## PC 14:0_20:4

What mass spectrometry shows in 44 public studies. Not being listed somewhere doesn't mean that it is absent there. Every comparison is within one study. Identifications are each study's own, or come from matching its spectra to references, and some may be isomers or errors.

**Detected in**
blood plasma (Homo sapiens) — 9 studies
blood plasma (Mus musculus) — 5 studies
heart (Mus musculus) — 3 studies
blood serum (Homo sapiens) — 2 studies
left ventricle (Homo sapiens) — 2 studies
bone marrow-derived macrophages (Mus musculus) — 2 studies
basal ganglia (Mus musculus) — 2 studies
cerebellum (Mus musculus) — 2 studies
cerebral cortex (Mus musculus) — 2 studies
hippocampus (Mus musculus) — 2 studies
hypothalamus (Mus musculus) — 2 studies
medulla (Mus musculus) — 2 studies
midbrain (Mus musculus) — 2 studies
olfactory bulb (Mus musculus) — 2 studies
pons (Mus musculus) — 2 studies
thalamus (Mus musculus) — 2 studies
liver (Mus musculus) — 2 studies
blood plasma (Rattus norvegicus) — 2 studies
dried blood spots (Homo sapiens) — 1 study
tongue (Homo sapiens) — 1 study
dedifferentiated liposarcoma cells (Homo sapiens) — 1 study
subcutaneous adipose tissue (Homo sapiens) — 1 study
visceral adipose tissue (Homo sapiens) — 1 study
MCF-7 cells (Homo sapiens) — 1 study
T-47D cells (Homo sapiens) — 1 study
A549 cells (Homo sapiens) — 1 study
PANC-1 cells (Homo sapiens) — 1 study
Hep3B cells (Homo sapiens) — 1 study
RCC4 cells (Homo sapiens) — 1 study
dorsolateral prefrontal cortex (Homo sapiens) — 1 study
HT-1080 cells (Homo sapiens) — 1 study
skeletal muscle (Mus musculus) — 1 study
retina (Mus musculus) — 1 study
embryonic fibroblasts (Mus musculus) — 1 study
heart ventricle (Mus musculus) — 1 study
white adipose tissue (Myotis lucifugus) — 1 study
gastrocnemius muscle (Rattus norvegicus) — 1 study
heart (Rattus norvegicus) — 1 study
kidney (Rattus norvegicus) — 1 study
lung (Rattus norvegicus) — 1 study
liver (Rattus norvegicus) — 1 study

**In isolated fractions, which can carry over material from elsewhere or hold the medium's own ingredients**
skeletal muscle, mitochondria (Homo sapiens) — 1 study
kidney cortex, mitochondria (Rattus norvegicus) — 1 study

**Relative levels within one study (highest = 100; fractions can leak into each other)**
Mus musculus: olfactory bulb 100, hippocampus 64, cerebral cortex 62, thalamus 57, down to cerebellum 43

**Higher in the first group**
db/db diabetic vs db/m control, both at night (ZT17) — EDTA blood plasma of 10-month-old male db/db mice vs EDTA blood plasma of 10-month-old male db/m mice — 2.7× (n=3)
Alport syndrome vs diabetic kidney disease — blood plasma of adult human donors — 1.8× (n=15)
acetylated LDL preload vs untreated — bone marrow-derived macrophages from male C57BL/6J mice — 2.4× (n=4)
TLR3 ligand (48 h) vs untreated — bone marrow-derived macrophages from male C57BL/6J mice — 3.3× (n=4)
TLR4 ligand (48 h) vs untreated — bone marrow-derived macrophages from male C57BL/6J mice — 1.8× (n=4)
TLR3 ligand (48 h) vs no ligand, both preloaded with acetylated LDL — bone marrow-derived macrophages from male C57BL/6J mice — 1.8× (n=4)
TLR3 ligand (24 h) vs untreated — bone marrow-derived macrophages differentiated in culture from C57BL/6J mice — 2.7× (n=4)
TLR4 ligand (24 h) vs untreated — bone marrow-derived macrophages differentiated in culture from C57BL/6J mice — 1.8× (n=4)
TLR3 ligand (48 h) vs untreated — bone marrow-derived macrophages differentiated in culture from C57BL/6J mice — 3.1× (n=4)
TLR4 ligand (48 h) vs untreated — bone marrow-derived macrophages differentiated in culture from C57BL/6J mice — 1.7× (n=4)
TLR3 ligand (48 h) vs untreated, wild type — bone marrow-derived macrophages from C57BL/6J mice — 3.9× (n=3)
TLR4 ligand (48 h) vs untreated, wild type — bone marrow-derived macrophages from C57BL/6J mice — 2.5× (n=4)
TLR3 ligand (48 h) vs untreated, TRIF knockout — bone marrow-derived macrophages from C57BL/6J mice — 2× (n=4)
TLR3 ligand (48 h) vs untreated — bone marrow-derived macrophages from C57BL/6J mice — 3.4× (n=4)
TLR4 ligand (48 h) vs untreated — bone marrow-derived macrophages from C57BL/6J mice — 1.9× (n=4)
TLR4 ligand (48 h) vs untreated, in MyD88 knockout — bone marrow-derived macrophages from C57BL/6J mice — 2.4× (n=4)
interferon-beta vs untreated — bone marrow-derived macrophages from C57BL/6J mice, wild-type — 2× (n=4)
interferon-gamma vs untreated — bone marrow-derived macrophages from C57BL/6J mice, wild-type — 1.7× (n=4)
TLR3 ligand vs untreated — bone marrow-derived macrophages from C57BL/6J mice, wild-type — 3.6× (n=4)
TLR4 ligand vs untreated — bone marrow-derived macrophages from C57BL/6J mice, wild-type — 1.7× (n=4); this study has 2 more such comparisons
LPS plus IFNγ vs untreated — bone marrow-derived macrophages from mice — 3.3× (n=4)
alkylglycerol diet vs standard chow, in non-transgenic mice — ventricles of 26-week-old female mice — 1.6× (n=11)
alkylglycerol diet vs standard chow, in non-transgenic mice — ventricles of 26-week-old male mice — 1.7× (n=7)
acute 1% CCl4 vs olive oil control — liver of adult male mice — 1.9× (n=6)
acute 5% CCl4 vs olive oil control — liver of adult male mice — 1.5× (n=6)
giredestrant (7 days) vs DMSO — human MCF-7 breast cancer cells — 1.7× (n=4)
giredestrant (14 days) vs DMSO — human MCF-7 breast cancer cells — 2.2× (n=4)
giredestrant (1 nM, 7 days) vs DMSO — human MCF-7 breast cancer cells — 1.9× (n=4)
giredestrant plus palbociclib (7 days) vs DMSO — human MCF-7 breast cancer cells — 2.1× (n=4)
giredestrant (1 nM, 7 days) vs DMSO — human T-47D breast cancer cells — 1.9× (n=4)
giredestrant plus palbociclib (7 days) vs DMSO — human T-47D breast cancer cells — 2.5× (n=4)
dnPI3K transgene (homozygous) vs non-transgenic, females — ventricles of approximately 20-week-old female FVB/N mice — 1.5× (n=11)
dnPI3K transgene (homozygous) vs non-transgenic, males — ventricles of approximately 20-week-old male FVB/N mice — 1.6× (n=7)

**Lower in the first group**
high-fat diet vs low-fat control diet, before meal — blood plasma of rats fed a high-fat diet vs blood plasma of rats fed a low-fat control diet — 4.8× (n=10)
high-fat diet vs low-fat control diet, after meal — blood plasma of rats fed a high-fat diet vs blood plasma of rats fed a low-fat control diet — 3.8× (n=10)
alkylglycerol diet vs standard chow, in dilated cardiomyopathy — blood plasma of 26-week-old female mice — 1.7× (n=7)
alkylglycerol diet vs standard chow, in non-transgenic mice — blood plasma of 26-week-old female mice — 2.1× (n=11)
alkylglycerol diet vs standard chow, in dilated cardiomyopathy — blood plasma of 26-week-old male mice — 2.1× (n=8)
streptozotocin-induced diabetes (16 weeks) vs non-diabetic vehicle — blood plasma of adult male FVB/NJ mice — 1.7× (n=6)
diabetic kidney disease vs healthy control — blood plasma of adult human donors — 1.6× (n=15)
hippuric acid pre-treatment vs none, both stimulated with LPS plus IFNγ — bone marrow-derived macrophages from mice — 1.5× (n=4)
oleic acid (24 h) vs basal medium, in wild-type PNPLA3 cells — human Hep3B cells expressing wild-type PNPLA3 — 3.7× (n=12)
oleic acid (24 h) vs basal medium, in PNPLA3(I148M) cells — human Hep3B cells expressing PNPLA3(I148M) — 4.1× (n=12)
Fads2 knockout vs wild type — skeletal muscle of 8-10 week old male C57BL/6J mice — 1.9× (n=3)

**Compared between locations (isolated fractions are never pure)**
cerebellum vs cerebral cortex — brain regions of 92-week-old wild-type C57BL/6N mice — 1.8× lower (n=16)